== Lipids detected in human plasma drawn before a COVID-19 diagnosis (positive-ion LC-MS, late eluting) ==

Banked blood plasma came from biobank participants who later tested positive for SARS-CoV-2, and was drawn before their diagnosis. This untargeted positive-ion LC-MS/MS arm captures nonpolar compounds that elute late from a reversed-phase column, mainly complex lipids.

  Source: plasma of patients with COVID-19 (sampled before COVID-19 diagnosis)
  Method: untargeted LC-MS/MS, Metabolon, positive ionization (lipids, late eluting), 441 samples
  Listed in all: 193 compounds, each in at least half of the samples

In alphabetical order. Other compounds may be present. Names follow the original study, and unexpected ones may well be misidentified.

  4-Oxoretinoic acid	detected in 437 of 441
  alpha-Tocopherol
  Arachidonoyl ethanolamide	detected in 346 of 441
  Arachidonoylcholine	detected in 438 of 441
  beta-Cryptoxanthin	detected in 440 of 441
  beta-Sitosterol	detected in 275 of 441
  Bilirubin
  Bilirubin (tentative)
  Biliverdin
  Campesterol	detected in 383 of 441
  CAR 10:0
  CAR 10:0;OH
  CAR 10:1
  CAR 11:1
  CAR 12:0
  CAR 12:1
  CAR 14:0
  CAR 14:1 (tentative)
  CAR 16:0
  CAR 16:1 (tentative)
  CAR 17:0 (tentative)
  CAR 18:0
  CAR 18:0;DC (tentative)
  CAR 18:1
  CAR 18:1;DC (tentative)
  CAR 18:1;OH	detected in 439 of 441
  CAR 18:2 (tentative)
  CAR 18:3 (tentative)
  CAR 20:0 (tentative)	detected in 421 of 441
  CAR 20:1 (tentative)	detected in 429 of 441
  CAR 20:2 (tentative)
  CAR 20:3 (tentative)
  CAR 20:4
  CAR 22:0 (tentative)	detected in 430 of 441
  CAR 22:4 (tentative)	detected in 427 of 441
  CAR 22:5 (tentative)	detected in 400 of 441
  CAR 22:6 (tentative)	detected in 424 of 441
  CAR 24:0 (tentative)
  CAR 24:1 (tentative)	detected in 432 of 441
  CAR 26:0 (tentative)
  CAR 26:1 (tentative)
  CAR 8:0
  CAR 9:0	detected in 414 of 441
  Carotene diol
  Cer 17:1;O2/16:0 (tentative)	detected in 404 of 441
  Cer 18:0;O2/16:0
  Cer 18:0;O2/18:0 (tentative)	detected in 438 of 441
  Cer 18:1;O2/16:0
  Cer 18:1;O2/18:0 (tentative)
  Cer 18:2;O2/16:0 (tentative)
  Cer 18:2;O2/18:0 (tentative)	detected in 440 of 441
  Cer 32:1;O2 (tentative)	detected in 408 of 441
  Cer 35:1;O2 (tentative)	detected in 403 of 441
  Cer 42:3;O2 (tentative)
  Cholest-4-en-3-one	detected in 440 of 441
  Cholesterol
  cis-3,4-Methyleneheptanoylcarnitine
  delta-Tocopherol	detected in 257 of 441
  Deoxycholic acid	detected in 399 of 441
  DG 16:0_18:1 (tentative)	detected in 419 of 441
  DG 16:0_20:4 (tentative)	detected in 362 of 441
  DG 16:1_18:2 (tentative)	detected in 294 of 441
  DG 18:0/20:4 (tentative)	detected in 381 of 441
  DG 18:1_18:2
  DG 18:1_20:4 (tentative)
  DG 34:3 (tentative)	detected in 383 of 441
  Dihomo-linolenoylcholine	detected in 420 of 441
  Docosahexaenoylcholine	detected in 421 of 441
  Eicosapentaenoylcholine	detected in 282 of 441
  gamma-Tocopherol or beta-Tocopherol
  Heme	detected in 417 of 441
  HexCer 18:1;O2/16:0
  HexCer 18:1;O2/18:0
  LacCer 18:1;O2/16:0
  LacCer 18:1;O2/22:0 (tentative)
  LacCer 18:1;O2/24:1 (tentative)
  Linoleoylcholine (tentative)	detected in 439 of 441
  LPC 16:0
  LPC 16:1 (tentative)
  LPC 18:0
  LPC 18:1
  LPC 18:2
  LPC 18:3 (tentative)
  LPC 20:4 (tentative)
  LPC 24:0	detected in 407 of 441
  LPC 26:0 (tentative)	detected in 284 of 441
  LPC P-16:0 (tentative)
  LPE 16:0
  LPE 18:0
  LPE 18:1
  LPE 18:2 (tentative)
  LPE 20:4 (tentative)
  LPE P-16:0 (tentative)
  LPE P-18:0 (tentative)
  LPE P-18:1 (tentative)	detected in 440 of 441
  Oleoylcholine	detected in 438 of 441
  Palmitoyl ethanolamide
  Palmitoylcholine	detected in 440 of 441
  PC 14:0/16:0
  PC 14:0/20:4 (tentative)
  PC 16:0/16:0
  PC 16:0/16:1 (tentative)
  PC 16:0/18:0
  PC 16:0/18:1
  PC 16:0/18:2
  PC 16:0/20:3 (tentative)
  PC 16:0/20:4
  PC 16:0/22:6
  PC 16:1/18:3 (tentative)	detected in 352 of 441
  PC 18:0/18:1
  PC 18:0/18:2 (tentative)
  PC 18:0/20:4
  PC 18:0/22:6
  PC 18:1/22:6 (tentative)
  PC 18:2/18:2
  PC 18:2/18:3 (tentative)	detected in 424 of 441
  PC 18:2/20:4 (tentative)
  PC P-16:0/16:0 (tentative)
  PC P-16:0/16:1 (tentative)
  PC P-16:0/18:1 (tentative)
  PC P-16:0/18:2 (tentative)
  PC P-16:0/20:4 (tentative)
  PE 16:0/18:1
  PE 16:0/18:2
  PE 16:0/20:4 (tentative)
  PE 16:0/22:6 (tentative)
  PE 16:0_16:0 (tentative)	detected in 387 of 441
  PE 16:0_18:0 (tentative)	detected in 380 of 441
  PE 18:0/18:1
  PE 18:0/18:2 (tentative)
  PE 18:0/20:4
  PE 18:0/22:6 (tentative)	detected in 439 of 441
  PE 18:1/18:2 (tentative)	detected in 436 of 441
  PE 18:1/20:4 (tentative)	detected in 436 of 441
  PE 18:2_18:2 (tentative)	detected in 329 of 441
  PE P-16:0/18:1 (tentative)
  PE P-16:0/18:2 (tentative)
  PE P-16:0/20:4 (tentative)
  PE P-18:0/18:1
  PE P-18:0/18:2 (tentative)
  PE P-18:0/20:4 (tentative)
  PE-Cer 18:1;O2/16:0
  PI 16:0/18:1 (tentative)
  PI 16:0/20:4 (tentative)
  PI 18:0/18:1 (tentative)
  PI 18:0/18:2
  PI 18:0/20:4
  PS 18:0/20:4	detected in 374 of 441
  PS 18:0_18:1	detected in 407 of 441
  Retinal	detected in 267 of 441
  Retinol
  SM 18:0;O2/14:0 (tentative)
  SM 18:0;O2/16:0 (tentative)
  SM 18:0;O2/22:0 (tentative)
  SM 18:1;O2/14:0 or SM 16:1;O2/16:0 (tentative)
  SM 18:1;O2/16:0;O (tentative)
  SM 18:1;O2/18:0
  SM 18:1;O2/18:1 or SM 18:2;O2/18:0
  SM 18:1;O2/22:0 (tentative)
  SM 18:1;O2/22:1 or SM 18:2;O2/22:0 or SM 16:1;O2/24:1 (tentative)
  SM 18:1;O2/23:0 (tentative)
  SM 18:1;O2/24:0
  SM 18:1;O2/24:1 or SM 18:2;O2/24:0 (tentative)
  SM 18:2;O2/16:0 or SM 18:1;O2/16:1 (tentative)
  SM 18:2;O2/18:1 (tentative)
  SM 18:2;O2/23:1 (tentative)
  SM 18:2;O2/24:2 (tentative)
  SM 31:1;O2 (tentative)
  SM 32:2;O2 (tentative)
  SM 33:1;O2 (tentative)
  SM 33:2;O2 (tentative)
  SM 34:1;O2
  SM 35:1;O2
  SM 36:0;O2 (tentative)
  SM 37:1;O2 (tentative)
  SM 38:0;O2 (tentative)
  SM 38:1;O2 (tentative)
  SM 38:2;O2 (tentative)
  SM 38:3;O2 (tentative)
  SM 39:1;O2 (tentative)
  SM 39:2;O2 (tentative)
  SM 40:3;O2 (tentative)
  SM 41:2;O2 (tentative)
  SM 42:3;O2 (tentative)
  SM 43:1;O2 (tentative)
  SPB 16:1;O2 (tentative)	detected in 352 of 441
  Sphingadienine	detected in 372 of 441
  Sphinganine	detected in 439 of 441
  Sphinganine 1-phosphate
  Sphingosine
  Sphingosine 1-phosphate
  Stearoyl ethanolamide
  Stearoylcholine (tentative)	detected in 422 of 441

The list is dominated by sphingomyelins, phosphatidylcholines, phosphatidylethanolamines including plasmalogens, lysophospholipids, ceramides and long-chain acylcarnitines, as expected for lipoprotein-rich plasma. Fat-soluble dietary compounds also appear, including tocopherols, carotenoids, retinol and plant sterols such as beta-sitosterol and campesterol. Many species are tentative annotations.